== Proteins captured by GST-Zfp697 versus GST alone from mouse liver nuclear extract ==

Zfp697 is a zinc finger protein that binds RNA and has been linked to inflammation and TGF-β1 signalling in the liver. Recombinant Zfp697 fused to glutathione S-transferase (GST) was immobilised on glutathione beads and incubated with high-salt nuclear extracts from perfused livers of 2-month-old male C57BL/6N mice. GST alone served as the background control, so proteins that are higher with the fusion are candidate Zfp697 binding partners.

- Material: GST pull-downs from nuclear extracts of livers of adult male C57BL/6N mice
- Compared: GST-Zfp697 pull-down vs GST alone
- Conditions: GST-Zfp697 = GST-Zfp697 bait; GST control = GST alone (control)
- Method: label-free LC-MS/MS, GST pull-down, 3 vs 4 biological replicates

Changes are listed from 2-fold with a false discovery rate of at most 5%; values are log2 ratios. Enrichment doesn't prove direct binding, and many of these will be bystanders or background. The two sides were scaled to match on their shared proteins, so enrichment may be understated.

Of 572 proteins compared, 201 were enriched.

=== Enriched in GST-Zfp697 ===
gene name,name,log2 ratio,q
Dnaja1,DnaJ homolog subfamily A member 1,+6.7,9e-07
Decr1,"2,4-dienoyl-CoA reductase [(3E)-enoyl-CoA-producing], mitochondrial",+6.7,5e-05
Rbm15,RNA-binding protein 15,+6.7,2e-07
Hspd1,"60 kDa heat shock protein, mitochondrial",+6.4,1e-09
Khdrbs1,"KH domain-containing, RNA-binding, signal transduction-associated protein 1",+5.8,5e-05
Poldip3,Polymerase delta-interacting protein 3,+5.7,2e-07
Ehhadh,Peroxisomal bifunctional enzyme,+5.4,5e-08
Rps4x,Small ribosomal subunit protein eS4,+5.4,2e-09
Pkp2,Plakophilin-2,+5.4,1e-05
Rps27l,Small ribosomal subunit protein eS27-like,+5.3,5e-08
Rps26,Small ribosomal subunit protein eS26,+5.0,3e-05
Gcdh,"Glutaryl-CoA dehydrogenase, mitochondrial",+4.6,3e-05
Rps16,Small ribosomal subunit protein uS9,+4.2,1e-07
Ddx5,Probable ATP-dependent RNA helicase DDX5,+4.0,3e-08
Srsf3,Serine/arginine-rich splicing factor 3,+3.8,1e-06
A1cf,APOBEC1 complementation factor,+3.8,0.0002
Syncrip,Heterogeneous nuclear ribonucleoprotein Q,+3.7,2e-06
Tra2b,Transformer-2 protein homolog beta,+3.7,4e-05
Rps2,Small ribosomal subunit protein uS5,+3.7,5e-08
Hnrnpd,Heterogeneous nuclear ribonucleoprotein D0,+3.6,1e-06
Rps11,Small ribosomal subunit protein uS17,+3.6,2e-07
Map4,Microtubule-associated protein 4,+3.4,2e-07
Rps29,Small ribosomal subunit protein uS14,+3.4,0.0004
Ddx17,Probable ATP-dependent RNA helicase DDX17,+3.3,9e-07
Hnrnpf,Heterogeneous nuclear ribonucleoprotein F,+3.2,5e-08
Rps10,Small ribosomal subunit protein eS10,+3.2,5e-06
Rpl23,Large ribosomal subunit protein uL14,+3.2,1e-06
Rps3,Small ribosomal subunit protein uS3,+3.1,5e-08
Rpl22,Large ribosomal subunit protein eL22,+3.0,4e-06
Srsf1,Serine/arginine-rich splicing factor 1,+3.0,5e-06
Rps18,Small ribosomal subunit protein uS13,+2.9,4e-06
Sorbs2,Sorbin and SH3 domain-containing protein 2,+2.9,2e-06
Rps7,Small ribosomal subunit protein eS7,+2.9,2e-06
Rpl36a,Large ribosomal subunit protein eL42,+2.8,3e-06
Rps14,Small ribosomal subunit protein uS11,+2.8,5e-07
Poldip2,Polymerase delta-interacting protein 2,+2.7,5e-06
Rps15a,Small ribosomal subunit protein uS8,+2.7,6e-06
Rbm14,RNA-binding protein 14,+2.7,6e-05
Rps15,Small ribosomal subunit protein uS19,+2.6,0.0002
Rpl38,Large ribosomal subunit protein eL38,+2.6,7e-07
Rbmxl1,"RNA binding motif protein, X-linked-like-1",+2.6,2e-07
Rps23,Small ribosomal subunit protein uS12,+2.5,9e-07
Rpl24,Large ribosomal subunit protein eL24,+2.5,7e-07
Rpl11,Large ribosomal subunit protein uL5,+2.4,1e-05
Rps13,Small ribosomal subunit protein uS15,+2.4,3e-06
Hnrnpul2,Heterogeneous nuclear ribonucleoprotein U-like protein 2,+2.3,9e-07
Rbpms2,RNA-binding protein with multiple splicing 2,+2.2,5e-06
Pdlim5,PDZ and LIM domain protein 5,+2.2,4e-05
Hnrnph2,Heterogeneous nuclear ribonucleoprotein H2,+2.2,3e-06
Ubtf,Nucleolar transcription factor 1,+2.2,0.002
RTRAF,"RNA transcription, translation and transport factor protein",+2.1,1e-05
Hnrnpab,Heterogeneous nuclear ribonucleoprotein A/B,+2.1,3e-05
Rps17,Small ribosomal subunit protein eS17,+2.0,2e-05
Lmna,Prelamin-A/C,+2.0,1e-05
Hnrnpm,Heterogeneous nuclear ribonucleoprotein M,+2.0,2e-05
Taok3,Serine/threonine-protein kinase TAO3,+1.9,9e-05
Fxr1,RNA-binding protein FXR1,+1.9,6e-05
Raly,RNA-binding protein Raly,+1.9,0.0007
Rps5,Small ribosomal subunit protein uS7,+1.9,1e-05
Rpl17,Large ribosomal subunit protein uL22,+1.9,2e-06
Rpl23a,Large ribosomal subunit protein uL23,+1.9,2e-06
Rps25,Small ribosomal subunit protein eS25,+1.8,6e-05
Hnrnpr,Heterogeneous nuclear ribonucleoprotein Q,+1.8,2e-05
Tmt1b,Thiol S-methyltransferase TMT1B,+1.8,6e-05
Cpt1a,"Carnitine O-palmitoyltransferase 1, liver isoform",+1.8,0.0006
Krt18,"Keratin, type I cytoskeletal 18",+1.7,1e-05
Ndufa4,Cytochrome c oxidase subunit NDUFA4,+1.7,0.0002
Rtcb,RNA-splicing ligase RtcB homolog,+1.7,3e-05
Ddx21,Nucleolar RNA helicase 2,+1.7,0.0002
Rps24,Small ribosomal subunit protein eS24,+1.7,3e-06
Rps19,Small ribosomal subunit protein eS19,+1.7,3e-05
Rpl10/Rpl10l,Large ribosomal subunit protein uL16,+1.6,3e-05
Ddx1,ATP-dependent RNA helicase DDX1,+1.6,4e-05
Rpl26,Large ribosomal subunit protein uL24,+1.6,5e-06
Krt8,"Keratin, type II cytoskeletal 8",+1.6,6e-06
Srsf7,Serine/arginine-rich splicing factor 7,+1.6,0.001
Ybx1,Y-box-binding protein 1,+1.6,7e-06
Hnrnpa2b1,Heterogeneous nuclear ribonucleoproteins A2/B1,+1.6,7e-06
Tubb2a/Tubb2b,Tubulin beta-2A chain,+1.5,4e-05
Srrm1,Serine/arginine repetitive matrix protein 1,+1.5,0.002
H4c1,Histone H4,+1.5,6e-05
Matr3,Matrin-3,+1.4,1e-05
Tuba4a,Tubulin alpha-4A chain,+1.4,1e-05
Rps9,Small ribosomal subunit protein uS4,+1.4,2e-05
Rps20,Small ribosomal subunit protein uS10,+1.4,0.0006
Ddx3x/D1Pas1,ATP-dependent RNA helicase DDX3X,+1.4,2e-06
Ruvbl2,RuvB-like 2,+1.3,0.0005
FAM120A,Constitutive coactivator of PPAR-gamma-like protein 1,+1.3,4e-05
Tubb4b/Tubb4a,Tubulin beta-4B chain,+1.3,3e-06
Rpsa,Small ribosomal subunit protein uS2,+1.3,7e-06
H1-4,Histone H1.4,+1.3,1e-05
Rps8,Small ribosomal subunit protein eS8,+1.3,3e-05
Dbt,"Lipoamide acyltransferase component of branched-chain alpha-keto acid dehydrogenase complex, mitochondrial",+1.2,6e-06
Pura,Transcriptional activator protein Pur-alpha,+1.2,0.0004
Rps21,Small ribosomal subunit protein eS21,+1.2,0.002
Rps3a,Small ribosomal subunit protein eS1,+1.2,0.0002
Rps6,Small ribosomal subunit protein eS6,+1.2,3e-05
Nop56,Nucleolar protein 56,+1.2,5e-05
Hadha,"Trifunctional enzyme subunit alpha, mitochondrial",+1.2,0.002
Nfia,Nuclear factor 1 A-type,+1.2,0.001
H1-0,Histone H1.0,+1.2,0.0003
Bag3,BAG family molecular chaperone regulator 3,+1.1,0.0003
Rpl12,Large ribosomal subunit protein uL11,+1.1,8e-05
H1-2,Histone H1.2,+1.1,1e-05
Rpl27a,Large ribosomal subunit protein uL15,+1.1,4e-05
Fbl,rRNA 2'-O-methyltransferase fibrillarin,+1.1,4e-05
Rpl29,Large ribosomal subunit protein eL29,+1.1,0.0002
Hist1h2bp/H2bc12/H2bc4/…,Histone H2B type 1-P,+1.1,4e-05
Rpl31,Large ribosomal subunit protein eL31,+1.1,4e-05
Csnk2a1,Casein kinase II subunit alpha,+1.1,0.003
Rbm39,RNA-binding protein 39,+1.0,8e-05
Skp1,S-phase kinase-associated protein 1,+1.0,0.001
Tuba1b,Tubulin alpha-1B chain,+1.0,0.0002
Rpl28,Large ribosomal subunit protein eL28,+1.0,8e-05
Top1,DNA topoisomerase 1,+1.0,0.0001
Gm6793,Heterogeneous nuclear ribonucleoprotein A3,+1.0,8e-05
Ncl,Nucleolin,+1.0,1e-05
Habp4,Intracellular hyaluronan-binding protein 4,+1.0,0.0001

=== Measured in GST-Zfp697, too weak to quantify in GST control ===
gene name,protein,replicates detected
Dnaja3,"DnaJ homolog subfamily A member 3, mitochondrial",3/3
Rps27,Small ribosomal subunit protein eS27,3/3
Lonp1,"Lon protease homolog, mitochondrial",3/3
Calu,Calumenin,3/3
Sarnp,SAP domain-containing ribonucleoprotein,3/3
Magix,PDZ domain-containing protein MAGIX,3/3
Sorbs3,Vinexin,3/3
Cisd3,"CDGSH iron-sulfur domain-containing protein 3, mitochondrial",3/3
Srsf9,Serine/arginine-rich splicing factor 9,3/3
Sqor,"Sulfide:quinone oxidoreductase, mitochondrial",3/3
Mtarc1,Mitochondrial amidoxime-reducing component 1,3/3
Map7,Ensconsin,3/3
Zbtb20,Zinc finger and BTB domain-containing protein 20,3/3
Map7d1,MAP7 domain-containing protein 1,3/3
Znf281,Zinc finger protein 281,3/3
Htra2,"Serine protease HTRA2, mitochondrial",3/3
Fam98a,Protein FAM98A,3/3
Tcea3,Transcription elongation factor A protein 3,3/3
Znf326,DBIRD complex subunit ZNF326,3/3
Alyref/Alyref2,THO complex subunit 4,3/3
Sec16a,Protein transport protein Sec16A,3/3
Usp36,Ubiquitin carboxyl-terminal hydrolase 36,3/3
Trim28,Transcription intermediary factor 1-beta,3/3
Dhx33,ATP-dependent RNA helicase DHX33,3/3
Timm13,Mitochondrial import inner membrane translocase subunit Tim13,3/3
Hax1,HCLS1-associated protein X-1,3/3
Mtus1,Microtubule-associated tumor suppressor 1 homolog,3/3
Copb2,Coatomer subunit beta',3/3
Pawr,PRKC apoptosis WT1 regulator protein,3/3
Znf148,Zinc finger protein 148,3/3
Hnrnpa0,Heterogeneous nuclear ribonucleoprotein A0,3/3
Ablim3,Actin-binding LIM protein 3,3/3
Numa1,Nuclear mitotic apparatus protein 1,3/3
Nipsnap1,Protein NipSnap homolog 1,3/3
Srsf10,Serine/arginine-rich splicing factor 10,3/3
Stau1,Double-stranded RNA-binding protein Staufen homolog 1,3/3
Znf512b,,3/3
Mtarc2,Mitochondrial amidoxime reducing component 2,3/3
Znf655,Zinc finger protein 655,3/3
Ppfibp1,Liprin-beta-1,3/3
Ctnnd1,Catenin delta-1,3/3
Rbm4b,RNA-binding protein 4B,3/3
Rpl37,Large ribosomal subunit protein eL37,3/3
Yy1,Transcriptional repressor protein YY1,3/3
Zkscan1,Zinc finger protein with KRAB and SCAN domains 1,3/3
Csnk1d/Csnk1e,Casein kinase I isoform delta,3/3
Arfgap2,ADP-ribosylation factor GTPase-activating protein 2,3/3
Tfam,"Transcription factor A, mitochondrial",3/3
Mbnl1,Muscleblind-like protein 1,3/3
Fech,"Ferrochelatase, mitochondrial",3/3
Znf638,Zinc finger protein 638,3/3
Taok1,Serine/threonine-protein kinase TAO1,3/3
Zscan21,Zinc finger and SCAN domain-containing protein 21,3/3
Tcf25,Ribosome quality control complex subunit TCF25,3/3
Cbx8,Chromobox protein homolog 8,3/3
Mrpl16,Large ribosomal subunit protein uL16m,3/3
Glyr1,Cytokine-like nuclear factor N-PAC,3/3
Luc7l,Putative RNA-binding protein Luc7-like 1,3/3
Abcf2,ATP-binding cassette sub-family F member 2,3/3
Ppp2r2a,Serine/threonine-protein phosphatase 2A 55 kDa regulatory subunit B alpha isoform,3/3
Plekha5,"Pleckstrin homology domain containing, family A member 5",3/3
Mfap1b/Mfap1a,Microfibrillar-associated protein 1B,3/3
Tubb5,Tubulin beta-5 chain,3/3
Dnajb6,DnaJ homolog subfamily B member 6,3/3
Ppp2r1a,Serine/threonine-protein phosphatase 2A 65 kDa regulatory subunit A alpha isoform,3/3
Rbpms,RNA-binding protein with multiple splicing,3/3
Mrps23,Small ribosomal subunit protein mS23,3/3
Adnp,Activity-dependent neuroprotector homeobox protein,3/3
Clpx,"ATP-dependent clpX-like chaperone, mitochondrial",3/3
Znf512,Zinc finger protein 512,3/3
Mrps26,Small ribosomal subunit protein mS26,3/3
Rbbp4/Rbbp7,Histone-binding protein RBBP4,3/3
Pdzd11,PDZ domain-containing protein 11,3/3
Myef2,Myelin expression factor 2,3/3
Ruvbl1,RuvB-like 1,3/3
Prox1,Prospero homeobox protein 1,3/3
Pdcd2,Programmed cell death protein 2,3/3
Tefm,"Transcription elongation factor, mitochondrial",3/3
Lsg1,Large subunit GTPase 1 homolog,3/3
Mrps5,Small ribosomal subunit protein uS5m,3/3
Fus,RNA-binding protein FUS,3/3
C1qbp,"Complement component 1 Q subcomponent-binding protein, mitochondrial",3/3
Q91Z58,Uncharacterized protein C6orf132 homolog,3/3

Many small ribosomal subunit proteins, SR splicing factors (Srsf3, Tra2b), hnRNPs and the DEAD-box helicases Ddx5 and Ddx17 are strongly enriched with the Zfp697 bait, consistent with association with RNA-processing and translation machinery. Because binding was tested in a crude extract, some partners may be bridged by RNA or other proteins rather than binding directly. Several mitochondrial and peroxisomal proteins (Decr1, Hspd1, Ehhadh, Gcdh) are also enriched; these are unexpected in a nuclear complex and may reflect carry-over from the extract rather than physiological partners.